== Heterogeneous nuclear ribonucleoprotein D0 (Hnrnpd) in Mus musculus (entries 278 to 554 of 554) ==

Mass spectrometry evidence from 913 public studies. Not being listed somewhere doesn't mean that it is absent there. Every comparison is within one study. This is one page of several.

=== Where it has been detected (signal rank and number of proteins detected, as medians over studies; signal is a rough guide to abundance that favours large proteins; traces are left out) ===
* diaphragm: no. 820 of 6100 (1 study)
* cornea: no. 310 of 880 (1 study)
* alveolar macrophages: no. 670 of 4000 (1 study)
* liver: no. 710 of 4500 (93 studies, middle half 550 to 850)
* cardiac endothelial cells: no. 500 of 2100 (1 study)
* Th17 cells: no. 740 of 4600 (2 studies, 320 to 1200)
* gastric epithelial cells: no. 730 of 4400 (1 study)
* oocytes: no. 590 of 2800 (6 studies, 390 to 970)
* aorta: no. 610 of 2800 (6 studies, 360 to 880)
* right ventricle: no. 800 of 4800 (4 studies, 670 to 970)
* spinal cord: no. 660 of 3300 (6 studies, 140 to 1000)
* cornea (Mus musculus with Homo sapiens): no. 340 of 830 (1 study)
* colon secretory progenitor cells: no. 390 of 1100 (1 study)
* abscess interface (Mus musculus with Staphylococcus aureus): no. 550 of 2200 (1 study)
* brown adipose tissue: no. 730 of 3800 (12 studies, middle half 600 to 790)
* C2C12 myoblasts: no. 500 of 1700 (1 study)
* left ventricle: no. 820 of 4700 (6 studies, 700 to 1000)
* cortical astrocytes: no. 750 of 3900 (2 studies, 220 to 1300)
* pulmonary artery smooth muscle cells: no. 570 of 2200 (1 study)
* KPK cells: no. 740 of 3700 (1 study)
* heart: no. 720 of 3400 (35 studies, middle half 520 to 840)
* embryo: no. 910 of 5400 (2 studies, 150 to 1700)
* medial forebrain bundle: no. 480 of 1500 (1 study)
* back skin dermis: no. 540 of 1900 (1 study)
* germinal vesicle oocytes: no. 780 of 3800 (2 studies, 580 to 970)
* caudate putamen: no. 490 of 1500 (1 study)
* saliva: no. 670 of 2700 (1 study)
* ventral mesencephalon: no. 500 of 1500 (1 study)
* seminal vesicle: no. 310 of 560 (1 study)
* oocytes and preimplantation embryos: no. 670 of 2600 (1 study)
* kidney cortex: no. 550 of 1700 (2 studies, 450 to 650)
* muscle-tendon junction: no. 770 of 3400 (1 study)
* small mesenteric artery: no. 440 of 1100 (1 study)
* extensor digitorum longus muscle: no. 780 of 3400 (2 studies, 710 to 860)
* kidney abscess (Mus musculus with Staphylococcus aureus): no. 620 of 2100 (1 study)
* B16-F10 cells: no. 1200 of 7400 (1 study)
* skeletal muscle: no. 800 of 3300 (15 studies, middle half 510 to 980)
* medial prefrontal cortex: no. 700 of 2400 (1 study)
* aortic arch: no. 630 of 1900 (2 studies, 350 to 900)
* rectus femoris muscle: no. 740 of 2700 (1 study)
* TtT/GF cells: no. 640 of 2000 (1 study)
* embryonic heart ventricle: no. 320 of 500 (1 study)
* mini-oocytes: no. 1100 of 6000 (1 study)
* N9 microglia: no. 1200 of 6300 (1 study)
* reticulocytes: no. 770 of 2700 (1 study)
* cardiomyocytes: no. 630 of 1800 (3 studies, 480 to 1000)
* 8-cell embryo: no. 650 of 1900 (4 studies, 590 to 890)
* midbrain: no. 1100 of 5100 (1 study)
* colon tuft cells: no. 440 of 830 (1 study)
* colon (Mus musculus with Citrobacter rodentium): no. 1100 of 4700 (1 study)
* heart infarct border zone: no. 850 of 2900 (1 study)
* colonic mucus: no. 620 of 1500 (1 study)
* tendon: no. 890 of 3000 (2 studies, 870 to 900)
* bronchoalveolar lavage fluid: no. 720 of 1900 (2 studies, 480 to 960)
* heart left ventricle: no. 780 of 2200 (6 studies, 260 to 850)
* trachea: no. 600 of 1300 (1 study)
* flexor digitorum brevis muscle: no. 690 of 1700 (1 study)
* Renca cells: no. 520 of 920 (1 study)
* late 2-cell embryo: no. 1300 of 5200 (2 studies, 1200 to 1300)
* NSC-34 cells: no. 1400 of 6300 (1 study)
* tibialis anterior muscle: no. 780 of 2000 (3 studies, 530 to 1100)
* gastrocnemius muscle: no. 1000 of 3400 (5 studies, 990 to 1600)
* quadriceps muscle: no. 1000 of 3100 (3 studies, 570 to 1100)
* middle cerebral artery: no. 610 of 1100 (1 study)
* blood plasma: no. 910 of 2400 (1 study)
* hepatocellular carcinoma tumor: no. 640 of 1100 (1 study)
* 4-cell embryo: no. 810 of 1700 (4 studies, 620 to 1300)
* MII oocytes: no. 1400 of 5200 (3 studies, 1200 to 1400)
* late 1-cell embryo: no. 1500 of 5200 (2 studies, 1300 to 1600)
* 1-cell embryo: no. 910 of 2000 (2 studies, 850 to 970)
* lens fiber cells: no. 980 of 2300 (1 study)
* cerebrospinal fluid: no. 1000 of 2500 (2 studies, 910 to 1200)
* triceps brachii muscle: no. 930 of 2000 (1 study)
* type II pneumocytes: no. 850 of 1600 (1 study)
* 2-cell embryo: no. 920 of 1800 (2 studies, 910 to 920)
* tear fluid: no. 780 of 1300 (2 studies, 680 to 890)
* EpH4 cells: no. 920 of 1800 (1 study)
* monocytic MDSCs: no. 980 of 1900 (1 study)
* full-grown oocytes: no. 1400 of 3200 (2 studies, 750 to 2000)
* sperm: no. 1600 of 4200 (3 studies, 1200 to 1900)
* metaphase II oocytes: no. 1100 of 1600 (1 study)
* activated CD4+ T cells: no. 1800 of 4600 (2 studies, 940 to 2800)
* Purkinje cells: no. 1500 of 2600 (1 study)
* cecal submucosal edema: no. 1300 of 2100 (1 study)
* lineage-negative bone marrow cells: no. 2400 of 4000 (1 study)

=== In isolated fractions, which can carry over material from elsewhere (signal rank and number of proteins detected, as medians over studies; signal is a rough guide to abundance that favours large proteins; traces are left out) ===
* pachytene/diplotene/diakinesis spermatocytes, chromatin: no. 12 of 2000 (1 study)
* pluripotent stem cells, chromatin: no. 20 of 5600 (1 study)
* liver, nucleus: no. 18 of 2800 (1 study)
* brain, pericentric heterochromatin: no. 25 of 2800 (1 study)
* brain, nucleus: no. 22 of 1600 (2 studies, 16 to 27)
* leptotene/zygotene spermatocytes, chromatin: no. 25 of 1700 (1 study)
* embryonic stem cells, chromatin: no. 44 of 3400 (6 studies, 25 to 77)
* liver, pericentric heterochromatin: no. 40 of 2100 (1 study)
* kidney, nuclear extract: no. 94 of 7200 (1 study)
* Neuro-2a cells, insoluble fraction: no. 32 of 800 (1 study)
* embryonic stem cells, nuclear extract: no. 65 of 3200 (2 studies, 45 to 85)
* bone marrow, membranes: no. 110 of 8500 (1 study)
* retina outer nuclear layer, outer nuclear layer: no. 69 of 3200 (1 study)
* C2C12 cells, nucleus: no. 95 of 5800 (1 study)
* liver, nuclear extract: no. 100 of 6500 (1 study)
* iKras PDAC cells, RNA-bound proteins (OOPS interface): no. 62 of 2200 (1 study)
* forebrain excitatory neurons, nucleus: no. 62 of 2100 (1 study)
* dental epithelium, nucleus: no. 61 of 2000 (1 study)
* early differentiated embryonic stem cells, chromatin: no. 90 of 4200 (1 study)
* embryonic fibroblasts, chromatin gradient fraction 2: no. 61 of 1900 (1 study)
* embryonic fibroblasts, chromatin gradient fraction 3: no. 48 of 990 (1 study)
* embryonic stem cells, nucleus: no. 100 of 4200 (3 studies, 57 to 150)
* brain microvessels, microvascular fragments: no. 150 of 9100 (1 study)
* lung, nuclear extract: no. 130 of 7400 (1 study)
* retina, membranes: no. 100 of 4200 (1 study)
* epiblast stem cells, chromatin: no. 110 of 4000 (1 study)
* cortical neuron soma, soma: no. 140 of 5800 (1 study)
* cortical cultures, culture medium (Mus musculus with Human alphaherpesvirus 1): no. 96 of 2600 (1 study)
* embryonic fibroblasts, chromatin gradient fraction 4: no. 85 of 1900 (1 study)
* induced regulatory T cells, cell surface: no. 120 of 2400 (1 study)
* mesothelial cells, membranes: no. 180 of 6000 (1 study)
* cortical cultures, culture medium: no. 120 of 2500 (1 study)
* MC38 cells, culture medium: no. 110 of 1800 (1 study)
* hepatic stellate cells, membranes: no. 160 of 3900 (1 study)
* frontal cortex, synaptosomes: no. 160 of 3000 (1 study)
* MIN6 cells, culture medium: no. 100 of 1100 (1 study)
* J774 macrophages, light membranes: no. 190 of 3100 (1 study)
* stem cells, chromatin: no. 240 of 4300 (1 study)
* pancreas, soluble fraction: no. 260 of 4000 (1 study)
* embryonic fibroblasts, culture medium: no. 210 of 2300 (2 studies, 120 to 310)
* embryonic stem cells, cytosol: no. 260 of 3300 (1 study)
* liver, extracellular matrix: no. 250 of 2800 (1 study)
* primary neurons, culture medium: no. 100 of 470 (1 study)
* bone marrow neutrophils, neutrophil extracellular traps (Mus musculus with SFTS virus): no. 320 of 4200 (1 study)
* bone marrow neutrophils, neutrophil extracellular traps: no. 350 of 4600 (1 study)
* GT1-7 cells, mitochondria: no. 300 of 3400 (1 study)
* bone marrow, cytoplasm: no. 460 of 7300 (1 study)
* embryonic tissues, ribosomes: no. 140 of 570 (1 study)
* MH-S cells, extracellular vesicles: no. 380 of 4300 (1 study)
* pancreatic cancer cells, culture medium: no. 310 of 2800 (1 study)
* cerebral cortex, cytosol: no. 550 of 8200 (1 study)
* liver, post-nuclear supernatant: no. 380 of 3800 (1 study)
* C2C12 cells, cytoplasm: no. 540 of 6900 (1 study)
* pancreatic cancer cell lines, culture medium: no. 170 of 650 (1 study)
* splenic dendritic cells, intracellular compartment: no. 250 of 1500 (1 study)
* small intestinal epithelial cells, membranes: no. 540 of 6400 (1 study)
* embryonic stem cells, ribosome-associated proteins: no. 180 of 730 (1 study)
* embryonic stem cells, ribosome pellet: no. 180 of 730 (1 study)
* hippocampus, cytosol: no. 610 of 7800 (1 study)
* cancer-associated fibroblasts, culture medium: no. 430 of 3400 (1 study)
* B16-F10 cells, protein aggregates: no. 280 of 1400 (1 study)
* hepatic stellate cells, cytosol: no. 430 of 3100 (1 study)
* GT1-7 cells, light organelle pellet: no. 460 of 3500 (1 study)
* blood plasma, extracellular vesicles: no. 300 of 1500 (1 study)
* RAW264.7 cells, phagosomes: no. 420 of 2800 (1 study)
* retina photoreceptor segments, photoreceptor segments: no. 440 of 3000 (1 study)
* testis, 80S ribosomes: no. 300 of 1300 (1 study)
* iKras PDAC cells, OOPS organic phase: no. 430 of 2600 (1 study)
* bone marrow-derived macrophages, culture medium: no. 310 of 1200 (1 study)
* kidney, extracted fraction: no. 420 of 2300 (1 study)
* brain endothelial cells, culture medium: no. 400 of 2000 (1 study)
* astrocytes, culture medium: no. 540 of 3400 (1 study)
* reprogrammed hepatocytes, culture medium: no. 380 of 1700 (1 study)
* heart, decellularized extracellular matrix: no. 480 of 2600 (1 study)
* embryonic stem cells, acid-extracted histones: no. 330 of 1200 (1 study)
* small intestinal epithelial cells, cytosol: no. 670 of 4900 (1 study)
* 8661 pancreatic cancer cells, culture medium: no. 500 of 2600 (1 study)
* prostate dorsolateral lobe, extracellular matrix: no. 340 of 1200 (1 study)
* hepatocytes, culture medium: no. 370 of 1400 (1 study)
* lung, insoluble fraction: no. 450 of 2000 (1 study)
* Engelbreth-Holm-Swarm sarcoma, extracellular matrix: no. 420 of 1600 (1 study)
* brain, synaptoneurosomes: no. 670 of 4300 (1 study)
* inferior colliculus, synaptosome-enriched P2 fraction: no. 720 of 4700 (1 study)
* heart left ventricle, soluble fraction: no. 650 of 3800 (1 study)
* liver, membranes: no. 620 of 3500 (1 study)
* lung, soluble fraction: no. 460 of 1900 (1 study)
* mesothelial cells, cytosol: no. 710 of 4200 (1 study)
* hippocampus, soluble fraction: no. 420 of 1500 (1 study)
* striatum, synaptic membranes: no. 610 of 3000 (1 study)
* E0771 LM2 cells, plasma membrane: no. 650 of 3300 (1 study)
* bone marrow-derived dendritic cells, phagosomes: no. 550 of 2300 (1 study)
* liver, cytoplasm: no. 960 of 6600 (1 study)
* prefrontal cortex, synaptic membranes: no. 660 of 3100 (1 study)
* bone marrow-derived macrophages, phagosomes: no. 560 of 2100 (1 study)
* cerebral cortex, synaptosomes: no. 1100 of 8100 (1 study)
* cerebral cortex, synaptoneurosomes: no. 1100 of 8600 (1 study)
* hippocampus, P2 membrane fraction: no. 680 of 2900 (1 study)
* embryonic stem cells, mitotic chromosomes: no. 710 of 3100 (1 study)
* embryonic fibroblasts, membranes: no. 820 of 3700 (1 study)
* heart, membranes: no. 940 of 4900 (1 study)
* skeletal muscle, soluble fraction: no. 750 of 3100 (1 study)
* cerebellum, synaptic membranes: no. 760 of 3000 (1 study)
* SCLC cells, extracellular vesicles: no. 670 of 2300 (1 study)
* hippocampus, synaptosomes: no. 810 of 3100 (3 studies, 720 to 1200)
* T-cell blasts, exosomes: no. 820 of 3100 (1 study)
* tail tendon, soluble fraction: no. 770 of 2600 (1 study)
* spinal cord, insoluble fraction: no. 940 of 3800 (1 study)
* primary hepatocytes, culture medium: no. 820 of 2900 (1 study)
* heart, mitochondria: no. 870 of 3000 (1 study)
* brain endothelial cells, extracellular vesicles: no. 1200 of 4900 (1 study)
* gastrocnemius muscle, soluble fraction: no. 1100 of 4300 (1 study)

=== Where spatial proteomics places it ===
* nucleus: liver, RAW264.7 cells
* nucleus, non-chromatin: E14TG2a cells

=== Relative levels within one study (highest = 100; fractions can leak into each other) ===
* blastocyst 100, morula 23, 8-cell embryo 10, 4-cell embryo 9, down to metaphase II oocytes 4
* spleen 100, telencephalon 66, cerebellum 66, liver 46, down to skeletal muscle 36
* spleen 100, thymus 49, lung 28, kidney 11
* blastocyst 100, morula 45, 8-cell embryo 32, 4-cell embryo 22, down to late 1-cell embryo 16
* microglia 100, cultured microglia 25, BV-2 cells 12
* dorsal root ganglion 100, paw skin 88, dorsal spinal cord 62, sciatic nerve 47
* fractions of neural stem cells: nucleus 100, cytosol 43, whole 33
* fractions of 4T1 cells: large extracellular vesicles 100, 2800 g pellet 89, blebbisomes 43, small extracellular vesicles 40, down to motile vesicles 6

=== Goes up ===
* trametinib plus nintedanib (3 days) vs untreated — secreted proteins in concentrated culture supernatant of mouse 9091 pancreatic cancer cells — 2.5× (n=3)
* trametinib plus nintedanib (7 days) vs untreated — secreted proteins in concentrated culture supernatant of mouse 9091 pancreatic cancer cells — 2.7× (n=3)
* blastocyst vs full-grown oocyte — blastocysts from C57BL/6J female x PWK/PhJ male mice, cultured in vitro from 8-cell embryos vs full-grown oocytes of C57BL/6J female mice — 7.5× (n=2)
* neonatal vs normal-hearing adult — cochleae of male BALB/c mice vs cochleae of adult male BALB/c mice — 1.8× (n=3)
* 8 weeks high-fat diet vs 8 weeks regular chow — epididymal visceral white adipose tissue of mice — 1.6× (n=5)
* 4 weeks high-fat diet then 4 weeks chow vs 8 weeks regular chow — epididymal visceral white adipose tissue of mice — 1.6× (n=5)
* 72 h vs 0 h — mouse embryonic stem cell-derived gastruloids — 1.7× (n=3)
* 96 h vs 0 h — mouse embryonic stem cell-derived gastruloids — 2.5× (n=3)
* 120 h vs 0 h — mouse embryonic stem cell-derived gastruloids — 2.4× (n=3)
* unilateral ureteral obstruction vs sham operation — kidney of adult mice — 2.1× (n=5)
* DEN-induced tumor vs nontumor tissue of DEN-treated mice — mitochondria isolated from liver of adult C3H/HeJ mice — 2.4× (n=9)
* Apc/Smad4 intestinal cancer cachexia vs wild-type littermates, females — liver of C57BL/6N-background mice — 1.4× (n=2)
* day 21 vs day 7 of osteogenic differentiation — matrix vesicles isolated from extracellular matrix of MC3T3-E1 mouse osteoblast cultures — 1.4× (n=3)
* 4F mini-oocytes (day 21) vs in vivo fully grown oocytes — oocyte-like cells (mini-oocytes) induced in culture from mouse embryonic stem cells vs fully grown oocytes collected from ovaries of mice — 3.2× (n=3)
* 8F mini-oocytes (day 21) vs in vivo fully grown oocytes — oocyte-like cells (mini-oocytes) induced in culture from mouse embryonic stem cells vs fully grown oocytes collected from ovaries of mice — 3.6× (n=3)
* morula vs 8-cell embryo — mouse oocytes and pre-implantation embryos, zona pellucida removed — 2.1× (n=2)
* valinomycin vs vehicle — mouse NIH-3T3 fibroblasts — 1.6× (n=3)
* Pkp2 conditional knockout vs control — right ventricle of mice — 1.7× (n=5)
* smooth muscle-specific LRP1 knockout vs wild type — superior mesenteric artery of 14-week-old mice — 1.5× (n=4)

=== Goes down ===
* low-quality vs standard-quality feeder layer, medium at 16 h — conditioned medium of lethally irradiated mouse 3T3-J2 fibroblast feeder cells — 1.6× (n=3)
* anti-CD40 + IL-4 (40 h) vs naive — B cells purified from lymph nodes of adult C57BL/6 mice — 1.7× (n=3)
* anti-IgM (40 h) vs naive — B cells purified from lymph nodes of adult C57BL/6 mice — 1.6× (n=3)
* anti-IgM + anti-CD40 (40 h) vs naive — B cells purified from lymph nodes of adult C57BL/6 mice — 1.9× (n=3)
* anti-IgM + anti-CD40 + IL-4 (40 h) vs naive — B cells purified from lymph nodes of adult C57BL/6 mice — 1.9× (n=3)
* anti-IgM + IL-4 (40 h) vs naive — B cells purified from lymph nodes of adult C57BL/6 mice — 1.9× (n=3)
* Compound 27 Elovl1 inhibitor (5 days) vs vehicle — cytoplasmic fraction of bone marrow cells from INR leukemic mice co-cultured with bone marrow endothelial cells — 1.6× (n=3)
* Compound 27 Elovl1 inhibitor (7 days) vs vehicle — membrane fraction of bone marrow cells from INR leukemic mice co-cultured with bone marrow endothelial cells — 2× (n=3)
* AICAR (0.5 mM, 6 h) vs untreated — conditioned serum-free medium of differentiated C2C12 myotubes — 1.7× (n=5)
* CD3/CD28 stimulation for 48 h vs not stimulated, Foxk1 knockout — CD8+ T cells from wild-type mice — 1.8× (n=4)
* wild-type C. rodentium-attached cells (6 dpi) vs uninfected — EpCAM+ colonic epithelial cells sorted from distal colon of C57BL/6 mice — 1.4× (n=3)
* CRM12 C. rodentium-attached cells (6 dpi) vs uninfected — EpCAM+ colonic epithelial cells sorted from distal colon of C57BL/6 mice — 1.6× (n=3)
* day 3 vs day 0 of reprogramming, CYLD-deficient — mouse embryonic fibroblasts and early iPSC colonies during reprogramming with Yamanaka factors — 1.5× (n=3)
* 4 weeks vs 1 week of age — kidney of C57BL/6J mice — 1.7× (n=10)
* ethanol vs untreated, in wild-type cells — mouse kidney medullary (KM) cells — 1.5× (n=3)
* postnatal day 30 vs postnatal day 1, wild type — whole lenses of postnatal day 30 C57BL/6J mice vs whole lenses of postnatal day 1 C57BL/6J mice — 1.5× (n=3)
* Ndufs4 knockout vs non-targeting control — allograft tumors of mouse melanoma cells grown in C57BL/6 mice — 1.8× (n=4)
* tirapazamine-resistant subline (kept in 5 µM tirapazamine) vs parental line — mouse MH22a hepatoma cells — 1.4× (n=3)
* postnatal day 5 vs day 2 — oocytes isolated from mouse ovaries — 1.5× (n=6)
* postnatal day 15 vs day 10 — oocytes isolated from mouse ovaries — 1.7× (n=6)
* postnatal day 21 vs day 15 — oocytes isolated from mouse ovaries — 1.6× (n=6)
* Mycobacterium abscessus infection vs uninfected — microvesicles isolated from culture medium of mouse RAW 264.7 macrophages — 1.5× (n=3)

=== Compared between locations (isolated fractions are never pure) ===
* MoVes vs small EVs — extracellular vesicles from mouse 4T1 breast cancer cells — 5.7× lower (n=3)
* MoVes vs large EVs — extracellular vesicles from mouse 4T1 breast cancer cells — 19× lower (n=3)
* isolated brain endothelial cells vs full brain tissue — Mus musculus — 2× higher (n=4)
* cerebellum vs frontal cortex — Mus musculus — 1.5× higher (n=8)
* dentate gyrus granule cells vs CA pyramidal cells — Mus musculus — 2.3× higher (n=2)
* dorsal spinal cord vs dorsal root ganglia — Mus musculus — 1.6× lower (n=6)
* kidney vs brain — Mus musculus — 1.4× lower (n=2)
* kidney vs brain — Mus musculus — 1.7× lower (n=2)
* liver vs brain — Mus musculus — 1.4× lower (n=2)
* liver vs brain — Mus musculus — 1.7× lower (n=2)
* lung vs kidney — Mus musculus — 2.3× higher (n=3)
* lung vs liver — Mus musculus membranes — 2.5× higher (n=3)
* lung vs liver, ZT7 — Mus musculus nuclear extract — 1.6× lower (n=3)
* nucleus vs whole cell input — mouse neural stem cells — 3× higher (n=4)
* nucleus vs cytosol — mouse neural stem cells — 2.3× higher (n=4)
* outer nuclear layer vs photoreceptor segments, in control mice — Mus musculus — 6.8× higher (n=6)
* TIS vs parental cell lysate — Mus musculus T-cell blasts — 9.9× lower (n=3)
* exosomes vs parental cell lysate — Mus musculus T-cell blasts — 4× lower (n=3)
* TIS vs parental cell lysate — Mus musculus T-cell blasts — 5.4× lower (n=3)
* exosomes vs parental cell lysate — Mus musculus T-cell blasts — 3× lower (n=3)
* thymus vs spleen — Mus musculus — 2.3× lower (n=3)

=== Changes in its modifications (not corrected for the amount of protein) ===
* S190 phosphorylation (Q60668): dexamethasone vs untreated, both unstimulated — mouse 3T3-L1 adipocytes differentiated in culture — 1.6× higher (n=4)
* S190 phosphorylation (Q60668): 32 °C vs 37 °C, both in 350 mOsm/l medium — quiescent primary lung fibroblasts from mice, grown to confluence in culture — 1.7× lower (n=2)
* S80 phosphorylation (Q60668): TNF vs untreated, both insulin-stimulated — mouse 3T3-L1 adipocytes differentiated in culture — 4.7× lower (n=4)
* S80 phosphorylation (Q60668): day 3 vs day 1 after plating, Erk1 R84S — mouse NIH3T3 cell clones stably expressing human Erk1 — 8.6× lower (n=3)
* S82 phosphorylation (Q60668): JAK2 V617F vs wild-type JAK2, both untreated — mouse Ba/F3 pro-B cells expressing JAK2 — 30× lower (n=4)
* S82 phosphorylation (Q60668): EPO vs untreated, wild-type JAK2 — mouse Ba/F3 pro-B cells expressing JAK2 — 18× lower (n=4)
* S82+S83 phosphorylation (Q60668): TrkC D240A;D242A knock-in vs wild type — cortex of 4-6 week-old mice — 1.4× lower (n=4)
* S83 phosphorylation (Q60668): 32 °C vs 37 °C, both in 350 mOsm/l medium — quiescent primary lung fibroblasts from mice, grown to confluence in culture — 1.6× higher (n=2)
* Y244 phosphotyrosine (Q60668): Fgfr2 lacking exon 18 vs full-length Fgfr2 — mouse NMuMG mammary epithelial cells stably expressing the indicated construct — 1.8× lower (n=3)